# Oryza sativa Os01g0196600 – Nucleotide diphosphatase

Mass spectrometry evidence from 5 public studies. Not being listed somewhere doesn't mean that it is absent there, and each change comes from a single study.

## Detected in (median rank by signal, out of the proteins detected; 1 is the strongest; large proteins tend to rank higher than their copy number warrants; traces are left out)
  seed [rank 800 of 6000 (1 study)]
  leaf [rank 1400 of 7700 (4 studies, 510 to 2600)]
  seedling [rank 2300 of 4200 (1 study)]